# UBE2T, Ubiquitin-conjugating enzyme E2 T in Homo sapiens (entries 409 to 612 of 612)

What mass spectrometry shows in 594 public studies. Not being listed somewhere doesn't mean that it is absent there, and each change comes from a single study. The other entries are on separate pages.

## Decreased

human A549-ACE2 cells; tubercidin vs DMSO, SARS-CoV infected: 4-fold (n=4)
human A549-ACE2 cells; tubercidin vs DMSO, SARS-CoV-2 infected: 2.6-fold (n=4)
human A549-ACE2 cells; SARS-CoV-2 infection (24 h) vs uninfected: 1.6-fold (n=2)
human A673 Ewing sarcoma cells with doxycycline-inducible EWSR1-FLI1 shRNA; doxycycline-induced EWSR1-FLI1 knockdown vs untreated: 2-fold (n=3)
human acute myeloid leukaemia cells; TGS1 knockdown vs control shRNA: 1.7-fold (n=3)
differentiated polarized monolayers of human ARPE-19 cells; LPS (24 h) vs untreated: 1.8-fold (n=3)
human BE(2)-C MYCN-amplified neuroblastoma cells; MitoQ vs untreated: 1.9-fold (n=3)
human BT474 breast cancer cells; 20 µM E2 vs untreated: 3.1-fold (n=4)
human CHLA-10 Ewing sarcoma cells with doxycycline-inducible EWSR1-FLI1 shRNA; doxycycline-induced EWSR1-FLI1 knockdown vs untreated: 1.9-fold (n=3)
human CHLA-25 Ewing sarcoma cells with doxycycline-inducible EWSR1-ERG shRNA; doxycycline-induced EWSR1-ERG knockdown vs untreated: 1.7-fold (n=3)
primary human intrahepatic cholangiocytes grown in culture; 3 µM Compound X (18 h) vs DMSO vehicle: 1.5-fold (n=3)
colorectal cancer patient-derived organoid cells expanded in culture; interferon gamma (600 ng/ml, 48 h) vs DMSO vehicle control: 3.8-fold (n=3)
10-week cortical organoids differentiated from human induced pluripotent stem cells vs human induced pluripotent stem cells (UCLiOO017-A-1 line); cortical organoids (IDMA medium) vs undifferentiated iPSCs: quantified only in iPSC (n=3)
human cultured cell line; 17-AAG vs DMSO, in wild-type cells: 1.8-fold (n=3)
human cultured cell line; 17-AAG vs DMSO, in CHIP knockout cells: 2.2-fold (n=3)
cultured human cells (FamB set); Torin plus ATR inhibitor vs Torin alone: 1.5-fold (n=4)
human neural stem cells differentiated in culture for 14 days vs human neural stem cells in culture; 14 days of differentiation (PBS) vs undifferentiated: 2.2-fold (n=3)
human DU145 prostate cancer cells; GC7 vs untreated: 2.4-fold (n=3)
embryoid bodies differentiated from human H9 embryonic stem cells vs human H9 embryonic stem cells; embryoid body differentiation vs undifferentiated stem cells: 1.3-fold (n=3)
embryoid bodies differentiated from human HS980 embryonic stem cells vs human HS980 embryonic stem cells; embryoid body differentiation vs undifferentiated stem cells: 1.8-fold (n=3)
FACS-sorted erythroid cells from in vitro differentiation of human CD34+ hematopoietic stem and progenitor cells; orthochromatic stage vs polychromatophilic stage: 4.7-fold (n=4)
human EW-1 Ewing sarcoma cells with doxycycline-inducible EWSR1-FLI1 shRNA; doxycycline-induced EWSR1-FLI1 knockdown vs untreated: 1.7-fold (n=3)
human EW-22 Ewing sarcoma cells with doxycycline-inducible EWSR1-FLI1 shRNA; doxycycline-induced EWSR1-FLI1 knockdown vs untreated: 4.3-fold (n=3)
human EW-3 Ewing sarcoma cells with doxycycline-inducible EWSR1-ERG shRNA; doxycycline-induced EWSR1-ERG knockdown vs untreated: 1.7-fold (n=3)
human GSC456 glioblastoma stem cells; YRDC knockdown vs control knockdown, both in high threonine medium: 1.6-fold (n=4)
human HCC827 lung adenocarcinoma cells; gefitinib-resistant HCC827/GR vs parental HCC827: 3.4-fold (n=3)
human HCCLM3 hepatocellular carcinoma cells; TGFB1 (10 ng/mL, 48 h) vs untreated: quantified only in untreated (n=3)
human HCT116 colorectal cancer cells; miR-195-5p mimic vs negative control mimic: 2-fold (n=3)
human HCT116 colorectal cancer cells; miR-497-5p mimic vs negative control mimic: 1.8-fold (n=3)
human HEK293 cells; MRPS27 knockout vs wild type: quantified only in wild-type (n=4)
human HEK293 cells; BI03058451 (1 µM, 24 h) vs DMSO: 2.9-fold (n=3)
human HEK293 cells; cycloheximide (100 µg/ml, 24 h) vs DMSO: 3.1-fold (n=3)
human HEK293 cells; CC-885 (1 µM, 24 h) vs DMSO: 2.6-fold (n=3)
human HEK293 wild-type cells; hypoxia (1% O2, 1 week) vs normoxia (21% O2): 2.4-fold (n=3)
human HEK cells with inducible His-tagged AFG3L2; doxycycline-induced AFG3L2 E408Q vs uninduced (DMSO): 1.9-fold (n=5)
human HEK cells with inducible His-tagged SPG7; doxycycline-induced SPG7 E409Q vs uninduced (DMSO): 2.6-fold (n=5)
human HEK293T cells; chronic heat stress 39 °C for 1 day vs 37 °C, Hsp90α knockout: 3-fold (n=3)
human HEK293T cells; chronic heat stress 39 °C for 4 days vs 37 °C, Hsp90α knockout: 2.1-fold (n=3)
human HEK293T cells; chronic heat stress 39 °C for 1 day vs 37 °C, Hsp90β knockout: 3.1-fold (n=3)
human HEK293T cells; chronic heat stress 39 °C for 4 days vs 37 °C, Hsp90β knockout: 2.3-fold (n=3)
human HEK293T cells; cPDS vs untreated: 1.7-fold (n=5)
human HEK293T cells; DMAC1 knockout vs wild type: 1.8-fold (n=3)
human HFFF-TERT telomerase-immortalised foreskin fibroblasts; MVA infection with cytosine arabinoside (18 h) vs mock-infected: 1.6-fold (n=2)
human HMC3 microglial cells; narciclasine (24 h) vs DMSO: 2.2-fold (n=3)
human HMC3 microglial cells; Torin2 (24 h) vs DMSO: 1.9-fold (n=3)
human HT-1080 fibrosarcoma cells; miR-940 overexpression vs control pre-miR transfection: 3.1-fold (n=4)
human HT29 colorectal cancer cells; PHD2 and GSTP1 double knockout vs control: 3.9-fold (n=3)
human hTERT RPE-1 retinal pigment epithelial cells; ionizing radiation-induced senescence vs proliferating cells: 17-fold (n=4)
human Huh7 hepatoma cells; MERS-CoV infection (24 h) vs mock: 1.5-fold (n=3)
NP-40-insoluble fraction of human IMR90 lung fibroblasts; replicative senescent vs proliferative, both ATP-supplemented: 2.5-fold (n=4)
NP-40-soluble fraction of human IMR90 lung fibroblasts; replicative senescent vs proliferative: 3.3-fold (n=4)
NP-40-soluble fraction of human IMR90 lung fibroblasts; replicative senescent vs proliferative, both ATP-supplemented: 3-fold (n=4)
total lysate of human IMR90 lung fibroblasts; replicative senescent vs proliferative: 3-fold (n=4)
proliferative early-passage human IMR90 lung fibroblasts; DMAG-17 (3 days) vs untreated: 3.8-fold (n=3)
proliferative early-passage human IMR90 lung fibroblasts; serum starvation (0.01% FBS, 1 day) vs complete medium: 8.3-fold (n=3)
proliferative early-passage human IMR90 lung fibroblasts; hydrogen peroxide (2 h, lysed 24 h later) vs untreated: 3.7-fold (n=3)
human IMR90 lung fibroblasts; replicative senescence vs proliferative cells: 2.1-fold (n=4)
human IMR90 lung fibroblasts; replicative senescence vs proliferative: 1.6-fold (n=4)
human IMR90 lung fibroblasts; replicative senescence vs proliferative, both treated with 8 uM Bortezomib for 4 h: 1.5-fold (n=4)
human hiPSC-derived Ngn2-induced neurons vs human hiPSCs; Ngn2-induced neurons (18 days) vs hiPSCs: 3.3-fold (n=2)
H9 human embryonic stem cells differentiating into induced neurons by NGN2 induction; day 4 vs day 0 of neuronal differentiation: 1.5-fold (n=2)
H9 human embryonic stem cells differentiating into induced neurons by NGN2 induction; day 6 vs day 0 of neuronal differentiation: 1.4-fold (n=2)
H9 human embryonic stem cells differentiating into induced neurons by NGN2 induction; day 8 vs day 0 of neuronal differentiation: 1.4-fold (n=2)
H9 human embryonic stem cells differentiating into induced neurons by NGN2 induction; day 12 vs day 0 of neuronal differentiation: 1.4-fold (n=2)
human iPSC-derived cells carrying doxycycline-inducible NGN2, cultured feeder-free; day 7 of neuronal induction vs undifferentiated iPSCs: 11-fold (n=3)
human iPSC-derived cells carrying doxycycline-inducible NGN2, cultured feeder-free; day 14 of neuronal induction vs undifferentiated iPSCs: 7.6-fold (n=3)
human induced pluripotent stem cells differentiated into keratinocytes in culture; day 17 of differentiation vs day 0: 2.5-fold (n=5)
human KOLF2.1J iPSCs differentiated into neurons in culture; day 7 of neuronal differentiation vs undifferentiated iPSCs: 14-fold (n=5)
human KOLF2.1J iPSCs differentiated into neurons in culture; day 10 of neuronal differentiation vs undifferentiated iPSCs: 11-fold (n=5)
human KOLF2.1J iPSCs differentiated into neurons in culture; day 14 of neuronal differentiation vs undifferentiated iPSCs: 7.1-fold (n=5)
human KOLF2.1J iPSCs differentiated into neurons in culture; day 21 of neuronal differentiation vs undifferentiated iPSCs: 11-fold (n=5)
human KOLF2.1J iPSCs differentiated into neurons in culture; day 28 of neuronal differentiation vs undifferentiated iPSCs: 5.3-fold (n=5)
human NGN3-inducible iPSC-derived neurons (NGN3m line) differentiated in culture; day 5 vs day 0 of doxycycline-induced NGN3 differentiation: quantified only in Day 0 (n=3)
human NGN3-inducible iPSC-derived neurons (NGN3m line) differentiated in culture; day 5 vs day 3 of doxycycline-induced NGN3 differentiation: quantified only in Day 3 (n=3)
human Ff-I01 iPSCs differentiated into hepatocyte-like cells in 2D culture; day 7 of differentiation vs day 0 iPSCs: 3.3-fold (n=3)
human Ff-I01 iPSCs differentiated into hepatocyte-like cells in 2D culture; day 9 of differentiation vs day 0 iPSCs: 4.3-fold (n=3)
human Ff-I01 iPSCs differentiated into hepatocyte-like cells in 2D culture; day 11 of differentiation vs day 0 iPSCs: 7.1-fold (n=3)
human Ff-I01 iPSCs differentiated into hepatocyte-like cells in 2D culture; day 13 of differentiation vs day 0 iPSCs: 16-fold (n=3); this study has 2 more such comparisons
human jejunal enteroids derived from adult stem cells; apical-out suspension culture vs Matrigel culture, both in differentiation medium for 6 days: quantified only in Matrigel enteroids (n=4)
human JeKo-1 mantle cell lymphoma cells with CRISPR activation; CTL019 CAR-T cells (3 days) vs no CAR-T cells, non-targeting control: 3.5-fold (n=3)
human K029A melanoma cells; pitavastatin (24 h) vs DMSO, in BRAF-inhibitor resistant cells: 2.1-fold (n=3)
chronically BRAF-inhibitor adapted human K029A melanoma cells; pitavastatin (24 h) vs DMSO, in LacZ-expressing cells: 1.6-fold (n=3)
human K562 cells; 10-fold excess cysteine vs complete medium (24 h): 1.9-fold (n=4)
immortalized human KM155C25 skeletal muscle satellite cells; differentiation day 1 (24 h) vs proliferating myoblasts (day -1): 3.9-fold (n=3)
immortalized human KM155C25 skeletal muscle satellite cells; differentiation day 2 (48 h) vs proliferating myoblasts (day -1): 2.9-fold (n=3)
immortalized human KM155C25 skeletal muscle satellite cells; differentiation day 3 (72 h) vs proliferating myoblasts (day -1): 2.4-fold (n=3)
immortalized human KM155C25 skeletal muscle satellite cells; differentiation day 4 (96 h) vs proliferating myoblasts (day -1): 2.6-fold (n=3)
human LM3 hepatocellular carcinoma cells; MALAT1 knockdown vs negative control: 1.6-fold (n=3)
human LNCaP cells grown in charcoal-stripped serum medium; 10 nM R1881 vs ethanol vehicle: 5.1-fold (n=3)
human LNCaP cells; compound T (48 h) vs DMSO: quantified only in LNCaP DMSO (n=3)
human LUHMES cells differentiated towards neurons in culture; day 15 of differentiation vs day 0, wild type: 6.5-fold (n=3)
human MCF10A cells; TGF-β1 (10 days) vs untreated: 1.6-fold (n=2)
human MCF-7 breast cancer cells; FGF4 (24 h) vs control: 1.6-fold (n=3)
human MCF7 breast cancer cells; STARD7 shRNA knockdown vs control shRNA: 2.6-fold (n=3)
human MCF7 breast cancer cells; tamoxifen-resistant (TAMR) vs parental, both serum-starved and unstimulated: 1.6-fold (n=3)
human MCF7 breast cancer cells; long-term estrogen-deprived (LTED) cells in their own estrogen-free medium vs parental cells in normal medium: 1.9-fold (n=3)
human MCF7 breast cancer cells; long-term estrogen deprivation vs parental regular medium: 2.1-fold (n=3)
human MD55A3 melanoma cells; IFNγ (250 U/ml, 48 h) vs untreated: 18-fold (n=2)
human MDA-MB-231 breast cancer cells; CD44 siRNA knockdown vs control: 1.5-fold (n=3)
human MDA-MB-231 breast cancer cells; palbociclib (7 days) vs DMSO, in serum-containing medium: 4.8-fold (n=2)
human MDA-MB-231 breast cancer cells; palbociclib (7 days) vs DMSO, serum-free medium for the last 24 h: 3.9-fold (n=3)
Mel-167 circulating melanoma tumor cell line with doxycycline-inducible CTTN shRNA; doxycycline-induced CTTN knockdown vs uninduced: 3-fold (n=3)
human MHH-ES-1 Ewing sarcoma cells with doxycycline-inducible EWSR1-FLI1 shRNA; doxycycline-induced EWSR1-FLI1 knockdown vs untreated: 2.9-fold (n=3)
human MIA PaCa-2 pancreatic cancer cells; JPH203 vs untreated: 1.9-fold (n=3)
human MM.1S multiple myeloma cells; palbociclib (24 h) vs DMSO: 2.8-fold (n=2)
human MM.1S multiple myeloma cells; YKL-06-102 (24 h) vs DMSO: 2.6-fold (n=2)
human MM1.S multiple myeloma cells; dexamethasone vs solvent control: 2.2-fold (n=4)
human MM1.S multiple myeloma cells; dexamethasone plus spironolactone 10 µM vs solvent control: 2.4-fold (n=4)
human MM.1S multiple myeloma cells; E14 (1 µM, 18 h) vs DMSO: 3.1-fold (n=4)
human MO3.13 oligodendroglial cell line; PMA vs untreated: 1.9-fold (n=3)
human MOLM-14 acute myeloid leukemia cells; 100 nM crenolanib vs DMSO control: 2.3-fold (n=3)
human MOLM-14 acute myeloid leukemia cells; crenolanib plus HPI-1 combination vs DMSO control: 1.9-fold (n=3)
human NB1 neuroblastoma cells; ALKAL2 with lorlatinib vs ALKAL2 alone, 24 h: 1.6-fold (n=2)
human NCI-H1944 lung adenocarcinoma cells; IFN-γ (48 h) vs no IFN-γ, both with negative control siRNA: 2.6-fold (n=3)
human NCI-H1944 lung adenocarcinoma cells; IFN-γ (24 h) vs no IFN-γ, both with PTP4A1 siRNA: 1.7-fold (n=3)
human NCI-H1944 lung adenocarcinoma cells; IFN-γ (48 h) vs no IFN-γ, both with PTP4A1 siRNA: 2.6-fold (n=3)
human NCI-H660 cells; compound T (48 h) vs DMSO: 2-fold (n=3)
human OMM2.5 uveal melanoma cells expressing Cas9 with a doxycycline-inducible CDS2 sgRNA; doxycycline-induced CDS2 knockout vs DMSO vehicle: 3-fold (n=3)
human high-grade serous ovarian cancer cells; BCL2 inhibitor (72 h) vs DMSO: quantified only in DMSO (n=3)
human PANC-1 pancreatic cancer cells; RMC-7977 (24 h) vs DMSO: 1.6-fold (n=3)
human PANC-1 pancreatic cancer cells; RMC-7977 (168 h) vs DMSO: 2.8-fold (n=3)
human PANC-1 pancreatic cancer cells; P3H1 siRNA vs control siRNA: 3.2-fold (n=3)
human pancreatic ductal adenocarcinoma cells; sotorasib (3 days) vs DMSO: 1.8-fold (n=3)
human pancreatic ductal adenocarcinoma cells; sotorasib (5 days) vs DMSO: 2.4-fold (n=3)
pancreatic cells differentiated in vitro from human embryonic stem cell line HUES8; day 59 duct-like organoids vs day 13 pancreatic progenitors: 2-fold (n=3)
human PaTu-8902 pancreatic cancer cells; 500 nM brequinar (7 days) vs DMSO: 1.4-fold (n=3)
human PaTu-8988T pancreatic cancer cells; 5 uM brequinar (24 h) vs DMSO: 1.5-fold (n=3)
human PC3 cells; compound T (48 h) vs DMSO: quantified only in PC3 DMSO (n=3)
human PC-3 prostate cancer cells; β-boswellic acid (50 µM, 48 h) vs untreated: 4.4-fold (n=3)
human POE Ewing sarcoma cells with doxycycline-inducible EWSR1-FLI1 shRNA; doxycycline-induced EWSR1-FLI1 knockdown vs untreated: 1.6-fold (n=3)
orthotopic tumours from human VCaP prostate cancer cells grown in the prostate of male nude mice; castration-resistant VCaP-CR vs hormone-naive VCaP tumours: 3-fold (n=3)
human ReNcell neural stem cells differentiated into neurons; day 3 vs day 0 of neuronal induction, 2D culture: 10-fold (n=2)
human ReNcell neural stem cells differentiated into neurons; day 8 vs day 0 of neuronal induction, 2D culture: 7.1-fold (n=2)
human ReNcell neural stem cells differentiated into neurons; day 18 vs day 0 of neuronal induction, 2D culture: 4.7-fold (n=2)
human ReNcell neural stem cells differentiated into neurons; day 3 vs day 0 of neuronal induction, 3D culture: 2-fold (n=2)
human ReNcell neural stem cells differentiated into neurons; day 18 vs day 0 of neuronal induction, 3D culture: 2.2-fold (n=2)
human SH-SY5Y neuroblastoma cells; retinoic acid (7 days) vs vehicle: quantified only in vehicle 7 d (n=3)
human SH-SY5Y neuroblastoma cells; differentiated vs undifferentiated, wild type: 1.6-fold (n=3)
human SH-SY5Y neuroblastoma cells; heterozygous USP7 knockout vs wild type, differentiated: 1.6-fold (n=3)
human SH-SY5Y neuroblastoma cells; retinoic acid in 10% FBS for 6 days vs undifferentiated: 1.8-fold (n=3)
human SH-SY5Y neuroblastoma cells; retinoic acid then retinoic acid plus TPA in 10% FBS for 6 days vs undifferentiated: 9.4-fold (n=3)
human SH-SY5Y neuroblastoma cells; retinoic acid then retinoic acid plus TPA in 3% FBS for 6 days vs undifferentiated: 2.5-fold (n=3)
human SH-SY5Y neuroblastoma cells; differentiation for 10 days vs undifferentiated, wild type: 12-fold (n=3)
human SKBR3 cells; cysteine-free medium vs complete medium (24 h): 2.1-fold (n=4)
human SKBR3 cells; 10-fold excess cysteine vs complete medium (24 h): 1.9-fold (n=3)
human SK-ES-1 Ewing sarcoma cells with doxycycline-inducible EWSR1-FLI1 shRNA; doxycycline-induced EWSR1-FLI1 knockdown vs untreated: 2-fold (n=3)
human SK-MEL-2 melanoma cells; CDS2 knockout vs control sgRNA: 1.7-fold (n=4)
human SU-DHL-6 diffuse large B cell lymphoma cells; DOT1L inhibitor plus EZH2 inhibitor vs DMSO: 1.5-fold (n=4)
patient-derived SU-DIPGXIII diffuse midline glioma cells; FB23-2 (8 µM, 24 h) vs DMSO: quantified only in DMSO control (n=3)
human SW1222 colorectal cancer cells; hypoxia vs normoxia, both at pH 6.4: 5.7-fold (n=3)
human SW1222 colorectal cancer cells; acidic pH 6.4 vs pH 7.4, both in hypoxia: 4.8-fold (n=3)
human SW620 colorectal adenocarcinoma cells vs human SW480 colorectal adenocarcinoma cells; SW620 vs SW480 cells: 1.3-fold (n=3)
human SW620 colorectal adenocarcinoma cells; Pladienolide B (1.5 nM, 48 h) vs untreated: 1.3-fold (n=3)
human THP-1 cells; Semliki Forest virus infection vs mock: 2.5-fold (n=4)
human THP-1 monocytic cells; 40 nM bis-HTE-dd-cGAMP for 18 h vs untreated: 2-fold (n=4)
PMA-differentiated human THP-1 macrophages vs human THP-1 cells; PMA-differentiated M0 macrophages vs undifferentiated THP-1 monocytes: quantified only in THP-1 monocytes (n=3)
small extracellular vesicles from human triple-negative breast cancer cells; chloroquine vs untreated: 1.4-fold (n=3)
human U2OS osteosarcoma cells; Nutlin-3a (24 h) vs DMSO, in parental cells: 5.8-fold (n=10)
human U2OS osteosarcoma cells; Nutlin-3a (24 h) vs DMSO, in RFX7 knock-out cells: 8.1-fold (n=10)
human U937 promonocytic cells; prostratin vs untreated: 1.4-fold (n=3)
human U937 promonocytic cells; DON plus prostratin vs untreated: 1.5-fold (n=3)
human UM-Chor1 chordoma cells expressing Cas9; TBXT-inhibiting DARPin D4 vs control DARPin E3_5, both with IGFBP3 knockout: 1.9-fold (n=3)
human VL-17A cells (HepG2 derivative overexpressing alcohol dehydrogenase and CYP2E1); 100 mM ethanol for 48 h vs untreated: 2.2-fold (n=5)
human WaGa Merkel cell carcinoma cells; TA shRNA knockdown vs no knockdown, both with doxycycline for 9 days: quantified only in control (n=3)
human WERI-RB1 retinoblastoma cells; etoposide-resistant WERI-ETOR vs parental WERI-RB1: 2.7-fold (n=5)

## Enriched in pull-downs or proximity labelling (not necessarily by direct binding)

affinity enrichments from human HEK293 cell extracts; ubiquitin bait vs empty beads: 68-fold (n=3)
affinity enrichments from human HEK293 cell extracts; pS65-ubiquitin bait vs empty beads: 70-fold (n=3)
affinity enrichments from human HEK293 cell extracts; non-hydrolyzable pS65-ubiquitin bait vs empty beads: 84-fold (n=3)
Ni-NTA pull-downs of RNF4-TULIP2 constructs from human U2OS cells; RNF4-TULIP2 pull-down vs RNF4-TULIP2-ΔGG pull-down: quantified only in RNF4-TULIP2 (n=2)
streptavidin pull-downs from human U2OS Flp-In T-REx cells expressing TurboID fusions, induced with tetracycline for 24 h; TurboID-Δ40p53α pull-down vs TurboID alone: quantified only in Δ40p53α (n=3)

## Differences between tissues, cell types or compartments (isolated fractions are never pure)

Homo sapiens; cancer-associated fibroblasts vs cancer cell lines: 3-fold lower (n=3)
Homo sapiens cultured cells; nucleus vs cytoplasm in mock-infected cells: 8.1-fold lower (n=4)
Homo sapiens; foreskin fibroblasts vs HS980 embryonic stem cells: 1.7-fold lower (n=3)
Homo sapiens; immortalized HCMEC/D3 cells vs primary HBMVEC: 2.5-fold higher (n=3)
Homo sapiens; HCT116 vs HCT15 cells, both with BSA vehicle: 1.7-fold higher (n=6)
human HEK293T cells expressing cleavable epitope-tagged SEC61b; microsomes vs cell lysate: 1.8-fold higher (n=3)
Homo sapiens; HepG2 cells vs PH5CH hepatocytes: 5.5-fold lower (n=3)
Homo sapiens; Huh-7 Lunet hepatoma cells vs HEK293 cells: 2.2-fold lower (n=4)
Homo sapiens; hiPS cells vs HEK293 cells, both carrying inducible KRAB-dCas9: 2.4-fold lower (n=3)
Homo sapiens; KURAMOCHI vs OVSAHO cells: 1.6-fold lower (n=6)
Homo sapiens; KURAMOCHI vs NIHOVCAR3 cells: 1.7-fold lower (n=6)
human neural stem cells; nucleus vs whole cell input: 2.3-fold lower (n=4)
human neural stem cells; nucleus vs cytosol: 2.9-fold lower (n=4)
Homo sapiens; hSYN1::dTomato+ neurons vs SOX2::EGFP+ progenitors at day 40: 1.9-fold lower (n=3)
Homo sapiens; hSYN1::dTomato+ neurons vs SOX2::EGFP+ progenitors at day 60: 1.7-fold lower (n=3)
Homo sapiens; hSYN1::dTomato+ neurons vs SOX2::EGFP+ progenitors at day 90: 2.2-fold lower (n=3)
Homo sapiens; hSYN1::dTomato+ neurons vs SOX2::EGFP+ progenitors at day 120: 1.9-fold lower (n=3)
Homo sapiens; PC3 vs 22RV1 cells, both vehicle controls in full medium: 8.4-fold lower (n=2)
Homo sapiens; RKO cells vs iPSCs: 1.8-fold higher (n=3)

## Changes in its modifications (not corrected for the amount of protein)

K149 acetylation (Q9NPD8): human HAP1 cells; HDAC3 knockout with catalytically inactive HDAC3 vs wild type: 1.4-fold lower (n=3)
K191 acetylation (Q9NPD8): human HAP1 cells; HDAC3 knockout with catalytically inactive HDAC3 vs wild type: 1.8-fold lower (n=3)
K48 acetylation (Q9NPD8): human HAP1 cells; HDAC3 knockout with catalytically inactive HDAC3 vs wild type: 1.8-fold lower (n=3)
K52 ubiquitination (GlyGly-Lys) (Q9NPD8): human A549-ACE2 cells; SARS-CoV-2 infection (24 h) vs mock: 2.2-fold lower (n=4)
K91 ubiquitination (GlyGly-Lys) (Q9NPD8): human A549-ACE2 cells; SARS-CoV-2 infection (24 h) vs mock: 3.8-fold lower (n=4)
S184 phosphorylation (Q9NPD8): human ACHN kidney cancer cells with RICTOR shRNA vs human ACHN kidney cancer cells with scrambled shRNA; RICTOR shRNA vs scrambled shRNA, both after ionizing irradiation: 2.6-fold lower (n=4)
S184 phosphorylation (Q9NPD8): human HaCaT cells; 10% serum (10 min) vs untreated: 5.8-fold higher (n=4)
S184 phosphorylation (Q9NPD8): human hepatocellular carcinoma cells, phosphopeptide-enriched; glucagon vs vehicle: 75-fold higher (n=4)
S184 phosphorylation (Q9NPD8): human ML-1 cells; 10% serum (10 min) vs untreated: 4-fold higher (n=4)
S184 phosphorylation (Q9NPD8): human MM.1S multiple myeloma cells; z-VAD-FMK added to carfilzomib vs carfilzomib alone: 3.2-fold higher (n=3)
S184 phosphorylation (Q9NPD8): human OVCAR5 ovarian cancer cells; cisplatin for 24 h vs untreated, V5 control cells: 4.7-fold lower (n=4)
S184 phosphorylation (Q9NPD8): human OVCAR5 ovarian cancer cells; cisplatin for 24 h vs untreated, V5-CT45 cells: 4.1-fold lower (n=4)
S184 phosphorylation (Q9NPD8): human retinal pigment epithelial cells; USP7 inhibitor (2 h) vs untreated: 1.6-fold higher (n=3)
S184 phosphorylation (Q9NPD8): human retinal pigment epithelial cells; USP7 inhibitor (4 h) vs untreated: 1.7-fold higher (n=2)
S184 phosphorylation (Q9NPD8): human retinal pigment epithelial cells; okadaic acid vs untreated: 3.1-fold higher (n=3)